## Heart proteome of cardiac-specific Cox10 knockout versus wild-type mice (1 to 289 of 578)

Cox10 makes heme o, the precursor of heme a, a cofactor required to assemble cytochrome c oxidase, the last enzyme of the mitochondrial respiratory chain. Deleting it only in heart muscle produces a mitochondrial cardiomyopathy in young mice. Here whole hearts of these knockouts were compared with hearts of wild-type mice.

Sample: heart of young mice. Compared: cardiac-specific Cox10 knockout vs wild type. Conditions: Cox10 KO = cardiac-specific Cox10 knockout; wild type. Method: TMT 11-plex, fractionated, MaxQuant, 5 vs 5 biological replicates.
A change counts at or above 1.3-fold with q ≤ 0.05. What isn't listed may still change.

Of 2646 proteins tested, 301 were higher and 277 lower in “Cox10 KO” than in “wild type”.

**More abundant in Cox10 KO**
  Mthfd2, Bifunctional methylenetetrahydrofolate dehydrogenase/cyclohydrolase, mitochondrial: 8.5×
  Bdh1, D-beta-hydroxybutyrate dehydrogenase, mitochondrial: 5.5×
  Asns, Asparagine synthetase [glutamine-hydrolyzing]: 4.9×
  Xirp2, Xin actin-binding repeat-containing protein 2: 4.4×
  Phgdh, D-3-phosphoglycerate dehydrogenase: 4.1×
  Ugp2, UTP--glucose-1-phosphate uridylyltransferase: 3.7×
  Aldh18a1, Delta-1-pyrroline-5-carboxylate synthase: 3.7×
  Shmt1, Serine hydroxymethyltransferase, cytosolic: 3.4×
  Nrap, Nebulin-related-anchoring protein: 3.2×
  Shmt2, Serine hydroxymethyltransferase, mitochondrial: 3×
  Cyb5r1, NADH-cytochrome b5 reductase 1: 3×
  Sars1, Serine--tRNA ligase, cytoplasmic: 2.9×
  Acsf2, Medium-chain acyl-CoA ligase ACSF2, mitochondrial: 2.9×
  Ankrd1, Ankyrin repeat domain-containing protein 1: 2.8×
  Psat1, Phosphoserine aminotransferase: 2.7×
  Optn, Optineurin: 2.6×
  Mthfd1l, Monofunctional C1-tetrahydrofolate synthase, mitochondrial: 2.6×
  Nars1, Asparagine--tRNA ligase, cytoplasmic: 2.6×
  Mttp, Microsomal triglyceride transfer protein large subunit: 2.5×
  Por, NADPH--cytochrome P450 reductase: 2.5×
  Enah, Protein enabled homolog: 2.4×
  Mlf2, Myeloid leukemia factor 2: 2.4×
  Emilin1, EMILIN-1: 2.4×
  Efhd2, EF-hand domain-containing protein D2: 2.4×
  Mical2, [F-actin]-monooxygenase MICAL2: 2.4×
  Glul, Glutamine synthetase: 2.3×
  Fhl1, Four and a half LIM domains protein 1: 2.3×
  Igfbp7, Insulin-like growth factor-binding protein 7: 2.3×
  Rtn4, Reticulon-4: 2.3×
  Gpd1, Glycerol-3-phosphate dehydrogenase [NAD(+)], cytoplasmic: 2.3×
  Pck2, Phosphoenolpyruvate carboxykinase [GTP], mitochondrial: 2.3×
  Ctps1, CTP synthase 1: 2.2×
  1110002E22Rik, Uncharacterized protein C4orf54 homolog: 2.2×
  Nqo1, NAD(P)H dehydrogenase [quinone] 1: 2.2×
  Ivns1abp, Influenza virus NS1A-binding protein homolog: 2.2×
  Smyd2, N-lysine methyltransferase SMYD2: 2.2×
  Myh7, Myosin-7: 2.2×
  Gars1, Glycine--tRNA ligase: 2.2×
  Ace, Angiotensin-converting enzyme: 2.1×
  Aars1, Alanine--tRNA ligase, cytoplasmic: 2.1×
  Pgam5, Serine/threonine-protein phosphatase PGAM5, mitochondrial: 2.1×
  Tecpr1, Tectonin beta-propeller repeat-containing protein 1: 2.1×
  Flnc, Filamin-C: 2.1×
  Tnc, Tenascin: 2.1×
  Lonp1, Lon protease homolog, mitochondrial: 2.1×
  Map1a, Microtubule-associated protein 1A: 2×
  Gsto1, Glutathione S-transferase omega-1: 2×
  Txnrd1, Thioredoxin reductase 1, cytoplasmic: 2×
  Lars1, Leucine--tRNA ligase, cytoplasmic: 2×
  Maoa, Amine oxidase [flavin-containing] A: 2×
  Ubxn4, UBX domain-containing protein 4: 2×
  Yars1, Tyrosine--tRNA ligase, cytoplasmic: 2×
  Coa3, Cytochrome c oxidase assembly factor 3 homolog, mitochondrial: 1.9×
  Gsta1/Gsta2, Glutathione S-transferase A1: 1.9×
  Agpat2, 1-acyl-sn-glycerol-3-phosphate acyltransferase beta: 1.9×
  Niban1, Protein Niban 1: 1.9×
  Hspb3, Heat shock protein beta-3: 1.9×
  Cars1, Cysteine--tRNA ligase, cytoplasmic: 1.9×
  Ubiad1, UbiA prenyltransferase domain-containing protein 1: 1.8×
  Thbs4, Thrombospondin-4: 1.8×
  Rrp12, RRP12-like protein: 1.8×
  Fbln2, Fibulin-2: 1.8×
  Ppfibp1, Liprin-beta-1: 1.8×
  Sgpl1, Sphingosine-1-phosphate lyase 1: 1.8×
  Gbe1, 1,4-alpha-glucan-branching enzyme: 1.8×
  Ephx1, Epoxide hydrolase 1: 1.8×
  Mical1, [F-actin]-monooxygenase MICAL1: 1.8×
  Upp1, Uridine phosphorylase 1: 1.8×
  Syngr1, Synaptogyrin-1: 1.8×
  Hdac6, Protein deacetylase HDAC6: 1.8×
  Comt, Catechol O-methyltransferase: 1.8×
  Vat1, Synaptic vesicle membrane protein VAT-1 homolog: 1.8×
  Ctsd, Cathepsin D: 1.8×
  Aprt, Adenine phosphoribosyltransferase: 1.8×
  Plcd3, 1-phosphatidylinositol 4,5-bisphosphate phosphodiesterase delta-3: 1.8×
  Stoml2, Stomatin-like protein 2, mitochondrial: 1.8×
  Adss1, Adenylosuccinate synthetase isozyme 1: 1.7×
  Slc35f6, Solute carrier family 35 member F6: 1.7×
  Pisd, Phosphatidylserine decarboxylase proenzyme, mitochondrial: 1.7×
  Lonp2, Lon protease homolog 2, peroxisomal: 1.7×
  Agpat3, 1-acyl-sn-glycerol-3-phosphate acyltransferase gamma: 1.7×
  Rab3gap2, Rab3 GTPase-activating protein non-catalytic subunit: 1.7×
  Ubxn1, UBX domain-containing protein 1: 1.7×
  Iars1, Isoleucine--tRNA ligase, cytoplasmic: 1.7×
  Prkar1a, cAMP-dependent protein kinase type I-alpha regulatory subunit: 1.7×
  Fmr1, Fragile X messenger ribonucleoprotein 1: 1.7×
  Rpl3, Large ribosomal subunit protein uL3: 1.7×
  Uqcc1, Ubiquinol-cytochrome c reductase complex assembly factor 1: 1.7×
  Uap1l1, UDP-N-acetylhexosamine pyrophosphorylase-like protein 1: 1.7×
  Parl, Presenilin-associated rhomboid-like protein, mitochondrial: 1.7×
  Atxn10, Ataxin-10: 1.6×
  Hmox2, Heme oxygenase 2: 1.6×
  Trim54, Tripartite motif-containing protein 54: 1.6×
  Uqcc2, Ubiquinol-cytochrome c reductase complex assembly factor 2: 1.6×
  Sirt2, NAD-dependent protein deacetylase sirtuin-2: 1.6×
  Tigar, Fructose-2,6-bisphosphatase TIGAR: 1.6×
  Otulin, Ubiquitin thioesterase otulin: 1.6×
  Pgrmc2, Membrane-associated progesterone receptor component 2: 1.6×
  Mrpl18, Large ribosomal subunit protein uL18m: 1.6×
  Pdxdc1, Pyridoxal-dependent decarboxylase domain-containing protein 1: 1.6×
  Usp28, Ubiquitin carboxyl-terminal hydrolase 28: 1.6×
  Scfd2, Sec1 family domain-containing protein 2: 1.6×
  Klc2, Kinesin light chain 2: 1.6×
  Ghitm, Growth hormone-inducible transmembrane protein: 1.6×
  Ppic, Peptidyl-prolyl cis-trans isomerase C: 1.6×
  Erp29, Endoplasmic reticulum resident protein 29: 1.6×
  S100a9, Protein S100-A9: 1.6×
  Anxa7, Annexin A7: 1.6×
  Lrba, Lipopolysaccharide-responsive and beige-like anchor protein: 1.6×
  Strn, Striatin: 1.6×
  Xirp1, Xin actin-binding repeat-containing protein 1: 1.6×
  Acox1, Peroxisomal acyl-coenzyme A oxidase 1: 1.6×
  Mrpl24, Large ribosomal subunit protein uL24m: 1.6×
  Tars1, Threonine--tRNA ligase 1, cytoplasmic: 1.6×
  Micu2, Calcium uptake protein 2, mitochondrial: 1.6×
  Mrpl3, Large ribosomal subunit protein uL3m: 1.6×
  Hspb7, Heat shock protein beta-7: 1.6×
  Grpel1, GrpE protein homolog 1, mitochondrial: 1.6×
  Kdelr1/Kdelr2/Kdelr3, ER lumen protein-retaining receptor 1: 1.6×
  Cat, Catalase: 1.6×
  Cdv3, Protein CDV3: 1.6×
  Mvp, Major vault protein: 1.5×
  Hspb1, Heat shock protein beta-1: 1.5×
  Pacsin3, Protein kinase C and casein kinase II substrate protein 3: 1.5×
  Dpep1, Dipeptidase 1: 1.5×
  Gpx4, Phospholipid hydroperoxide glutathione peroxidase GPX4: 1.5×
  Acox3, Peroxisomal acyl-coenzyme A oxidase 3: 1.5×
  Tmed5, Transmembrane emp24 domain-containing protein 5: 1.5×
  Rab4b, Ras-related protein Rab-4B: 1.5×
  Tinagl1, Tubulointerstitial nephritis antigen-like: 1.5×
  Tbrg4, FAST kinase domain-containing protein 4: 1.5×
  Eng, Endoglin: 1.5×
  Sacm1l, Phosphatidylinositol-3-phosphatase SAC1: 1.5×
  Pex16, Peroxisomal membrane protein PEX16: 1.5×
  Lrrc59, Leucine-rich repeat-containing protein 59: 1.5×
  Dbnl, Drebrin-like protein: 1.5×
  Nop56, Nucleolar protein 56: 1.5×
  Nme1, Nucleoside diphosphate kinase A: 1.5×
  Ckap4, Cytoskeleton-associated protein 4: 1.5×
  Pmpca, Mitochondrial-processing peptidase subunit alpha: 1.5×
  Pakap, PALM2-AKAP2 fusion protein: 1.5×
  Tbce, Tubulin-specific chaperone E: 1.5×
  Klc1, Kinesin light chain 1: 1.5×
  Gnpda1, Glucosamine-6-phosphate deaminase 1: 1.5×
  Timm23, Mitochondrial import inner membrane translocase subunit Tim23: 1.5×

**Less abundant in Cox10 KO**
  Cox6c, Cytochrome c oxidase subunit 6C: 18×
  Cox7c, Cytochrome c oxidase subunit 7C, mitochondrial: 14×
  Cox7a1, Cytochrome c oxidase subunit 7A1, mitochondrial: 8.3×
  Cox5a, Cytochrome c oxidase subunit 5A, mitochondrial: 6.6×
  Cox6b1, Cytochrome c oxidase subunit 6B1: 6.4×
  Cox4i1, Cytochrome c oxidase subunit 4 isoform 1, mitochondrial: 5.9×
  Fhl2, Four and a half LIM domains protein 2: 5.8×
  Mtco2, Cytochrome c oxidase subunit 2: 5.4×
  Cox5b, Cytochrome c oxidase subunit 5B, mitochondrial: 4.8×
  Tppp, Tubulin polymerization-promoting protein: 4.8×
  Ca3, Carbonic anhydrase 3: 4.4×
  Aqp4, Aquaporin-4: 3.9×
  Cox7a2, Cytochrome c oxidase subunit 7A2, mitochondrial: 3.8×
  Ndufa4, Cytochrome c oxidase subunit NDUFA4: 3.4×
  Gstm7, Glutathione S-transferase Mu 7: 2.8×
  Maob, Amine oxidase [flavin-containing] B: 2.8×
  Etfrf1, Electron transfer flavoprotein regulatory factor 1: 2.5×
  Gja1, Gap junction alpha-1 protein: 2.5×
  Mcee, Methylmalonyl-CoA epimerase, mitochondrial: 2.4×
  Gstk1, Glutathione S-transferase kappa 1: 2.4×
  Hnmt, Histamine N-methyltransferase: 2.4×
  Iigp1, Interferon-inducible GTPase 1: 2.4×
  Selenbp1/Selenbp2, Methanethiol oxidase: 2.3×
  Cox6a2, Cytochrome c oxidase subunit 6A2, mitochondrial: 2.3×
  Pdlim4, PDZ and LIM domain protein 4: 2.3×
  Art3, Ecto-ADP-ribosyltransferase 3: 2.2×
  Ivd, Isovaleryl-CoA dehydrogenase, mitochondrial: 2.2×
  Pzp, Pregnancy zone protein: 2.1×
  Smtn, Smoothelin: 2.1×
  Mug1/Mug2, Murinoglobulin-1: 2.1×
  C8g, Complement component C8 gamma chain: 2.1×
  Trdn, Triadin: 2×
  Aamdc, Mth938 domain-containing protein: 2×
  Col1a1, Collagen alpha-1(I) chain: 2×
  Sqor, Sulfide:quinone oxidoreductase, mitochondrial: 2×
  Synpo2, Synaptopodin-2: 2×
  Fbp2, Fructose-1,6-bisphosphatase isozyme 2: 1.9×
  Cacna2d1, Voltage-dependent calcium channel subunit alpha-2/delta-1: 1.9×
  Pln, Phospholamban: 1.9×
  Isoc1, Isochorismatase domain-containing protein 1: 1.9×
  Endog, Endonuclease G, mitochondrial: 1.9×
  Map2k6, Dual specificity mitogen-activated protein kinase kinase 6: 1.8×
  Steap3, Metalloreductase STEAP3: 1.8×
  Ckm, Creatine kinase M-type: 1.8×
  Ppp1r14c, Protein phosphatase 1 regulatory subunit 14C: 1.8×
  Nt5c1a, Cytosolic 5'-nucleotidase 1A: 1.8×
  Gpt, Alanine aminotransferase 1: 1.8×
  Col5a2, Collagen alpha-2(V) chain: 1.8×
  Ppip5k2, Inositol hexakisphosphate and diphosphoinositol-pentakisphosphate kinase 2: 1.8×
  Dcn, Decorin: 1.8×
  Coq9, Ubiquinone biosynthesis protein COQ9, mitochondrial: 1.8×
  Coq7, NADPH-dependent 3-demethoxyubiquinone 3-hydroxylase, mitochondrial: 1.8×
  Crip2, Cysteine-rich protein 2: 1.8×
  Mfn1, Mitofusin-1: 1.8×
  Fam234a, Protein FAM234A: 1.8×
  Dglucy, D-glutamate cyclase, mitochondrial: 1.8×
  Ctnna3, Catenin alpha-3: 1.8×
  Cmbl, Carboxymethylenebutenolidase homolog: 1.8×
  Acot1, Acyl-coenzyme A thioesterase 1: 1.7×
  Ryr2, Ryanodine receptor 2: 1.7×
  Dbi, Acyl-CoA-binding protein: 1.7×
  Tnnc1, Troponin C, slow skeletal and cardiac muscles: 1.7×
  Apoe, Apolipoprotein E: 1.7×
  Hmgn2, Non-histone chromosomal protein HMG-17: 1.7×
  Hhatl, Protein-cysteine N-palmitoyltransferase HHAT-like protein: 1.7×
  Apob, Apolipoprotein B-100: 1.7×
  Ighm, Immunoglobulin heavy constant mu: 1.7×
  Suox, Sulfite oxidase, mitochondrial: 1.7×
  Cbr2, Carbonyl reductase [NADPH] 2: 1.7×
  Arhgap31, Rho GTPase-activating protein 31: 1.7×
  Klkb1, Plasma kallikrein: 1.7×
  Col6a6, Collagen alpha-6(VI) chain: 1.7×
  Slc16a1, Monocarboxylate transporter 1: 1.7×
  Pde3a/Pde3b, cGMP-inhibited 3',5'-cyclic phosphodiesterase 3A: 1.7×
  Lpl, Lipoprotein lipase: 1.7×
  Eno3, Beta-enolase: 1.7×
  Mapk14, Mitogen-activated protein kinase 14: 1.7×
  Bnip3, BCL2/adenovirus E1B 19 kDa protein-interacting protein 3: 1.7×
  Ndufv3, NADH dehydrogenase [ubiquinone] flavoprotein 3, mitochondrial: 1.7×
  Stk39, STE20/SPS1-related proline-alanine-rich protein kinase: 1.7×
  Apoa1, Apolipoprotein A-I: 1.7×
  Macrod1, ADP-ribose glycohydrolase MACROD1: 1.7×
  Isyna1, Inositol-3-phosphate synthase 1: 1.7×
  Myh4, Myosin-4: 1.6×
  Tpm1, Tropomyosin alpha-1 chain: 1.6×
  Coq8a, Atypical kinase COQ8A, mitochondrial: 1.6×
  Sh3bgr, SH3 domain-binding glutamic acid-rich protein: 1.6×
  Ppp1r3a, Protein phosphatase 1 regulatory subunit 3A: 1.6×
  Egln1, Egl nine homolog 1: 1.6×
  Cenpv, Centromere protein V: 1.6×
  Myl3, Myosin light chain 3: 1.6×
  Slc29a1, Equilibrative nucleoside transporter 1: 1.6×
  Dnajc28, DnaJ homolog subfamily C member 28: 1.6×
  Tmod1, Tropomodulin-1: 1.6×
  Palld, Palladin: 1.6×
  Gmpr, GMP reductase 1: 1.6×
  Tagln, Transgelin: 1.6×
  Anxa6, Annexin A6: 1.6×
  Kif13a, Kinesin-like protein KIF13A: 1.6×
  Nfic/Nfia/Nfib, Nuclear factor 1 C-type: 1.6×
  Gstt1, Glutathione S-transferase theta-1: 1.6×
  H1-0, Histone H1.0: 1.6×
  Dhdh, Trans-1,2-dihydrobenzene-1,2-diol dehydrogenase: 1.6×
  Atp1a2, Sodium/potassium-transporting ATPase subunit alpha-2: 1.6×
  Aldh6a1, Methylmalonate-semialdehyde/malonate-semialdehyde dehydrogenase [acylating], mitochondrial: 1.6×
  Mpi, Mannose-6-phosphate isomerase: 1.6×
  Rbfox2/Rbfox1/Rbfox3, RNA binding protein fox-1 homolog 2: 1.6×
  Bsg, Basigin: 1.6×
  Nampt, Nicotinamide phosphoribosyltransferase: 1.6×
  Mmut, Methylmalonyl-CoA mutase, mitochondrial: 1.6×
  Ezr, Ezrin: 1.6×
  Myl2, Myosin regulatory light chain 2, ventricular/cardiac muscle isoform: 1.6×
  Tnnt2, Troponin T, cardiac muscle: 1.6×
  Tecrl, Trans-2,3-enoyl-CoA reductase-like: 1.6×
  Abcc9, ATP-binding cassette sub-family C member 9: 1.5×
  Aarsd1, Alanyl-tRNA editing protein Aarsd1: 1.5×
  Tmem41b, Transmembrane protein 41B: 1.5×
  Trak1, Trafficking kinesin-binding protein 1: 1.5×
  Ppil1, Peptidyl-prolyl cis-trans isomerase-like 1: 1.5×
  Abhd14b, Putative protein-lysine deacylase ABHD14B: 1.5×
  Aldh4a1, Delta-1-pyrroline-5-carboxylate dehydrogenase, mitochondrial: 1.5×
  B2m, Beta-2-microglobulin: 1.5×
  Hmgb1, High mobility group protein B1: 1.5×
  Camk1/Camk1d, Calcium/calmodulin-dependent protein kinase type 1: 1.5×
  Etfdh, Electron transfer flavoprotein-ubiquinone oxidoreductase, mitochondrial: 1.5×
  Bst2, Bone marrow stromal antigen 2: 1.5×
  Cpn2, Carboxypeptidase N subunit 2: 1.5×
  Hnrnpul1, Heterogeneous nuclear ribonucleoprotein U-like protein 1: 1.5×
  Ppp1ca, Serine/threonine-protein phosphatase PP1-alpha catalytic subunit: 1.5×
  Coq5, 2-methoxy-6-polyprenyl-1,4-benzoquinol methylase, mitochondrial: 1.5×
  Nudt6, Nucleoside diphosphate-linked moiety X motif 6: 1.5×
  Ak1, Adenylate kinase isoenzyme 1: 1.5×
  Apoa4, Apolipoprotein A-IV: 1.5×
  Carnmt1, Carnosine N-methyltransferase: 1.5×
  Tnni3, Troponin I, cardiac muscle: 1.5×
  H2ax, Histone H2AX: 1.5×
  Htatsf1, 17S U2 SnRNP complex component HTATSF1: 1.5×
  Pfkm, ATP-dependent 6-phosphofructokinase, muscle type: 1.5×
  Mccc2, Methylcrotonoyl-CoA carboxylase beta chain, mitochondrial: 1.5×
  Glo1, Lactoylglutathione lyase: 1.5×
  Acad10, Acyl-CoA dehydrogenase family member 10: 1.5×
  Ndufs6, NADH dehydrogenase [ubiquinone] iron-sulfur protein 6, mitochondrial: 1.5×
  Popdc1, Popeye domain-containing protein 1: 1.5×
  Gstp1/Gstp2, Glutathione S-transferase P 1: 1.5×

Nearly all cytochrome c oxidase subunits fall sharply, as expected when the complex cannot assemble. Among the increases are Atf4-driven integrated stress response enzymes of serine and one-carbon metabolism and amino acid synthesis (Mthfd2, the strongest, Phgdh, Psat1, Shmt1, Shmt2, Asns, Aldh18a1). Cardiac stress and remodelling proteins such as Ankrd1, Xirp2 and Nrap also rise, while the gap junction protein Gja1 decreases.